== Myxococcus xanthus Peptidase, S8 (Subtilisin) family (MXAN_5970) ==

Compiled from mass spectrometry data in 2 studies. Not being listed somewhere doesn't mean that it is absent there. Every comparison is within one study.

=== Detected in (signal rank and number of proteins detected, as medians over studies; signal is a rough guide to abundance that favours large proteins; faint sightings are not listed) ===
  cultured cells — no. 1900 of 4300 (1 study)

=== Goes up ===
  exponentially growing suspension cultures of Myxococcus xanthus DK1622 in CTT medium; mitomycin C (5 h) vs untreated: 1.7× (n=4)

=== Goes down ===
  exponentially growing suspension cultures of Myxococcus xanthus DK1622 in CTT medium; ddiA deletion vs wild type, both treated with mitomycin C for 5 h: 1.7× (n=4)